NANS N-acetylneuraminate synthase, Oryctolagus cuniculus

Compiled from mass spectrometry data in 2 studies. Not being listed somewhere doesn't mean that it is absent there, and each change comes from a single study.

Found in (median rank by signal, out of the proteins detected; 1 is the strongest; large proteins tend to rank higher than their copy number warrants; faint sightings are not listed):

  liver (Oryctolagus cuniculus with Rabbit haemorrhagic disease virus): rank 580 of 1200 (1 study)
  liver: rank 640 of 1100 (1 study)
  heart left ventricle: rank 1300 of 4300 (1 study)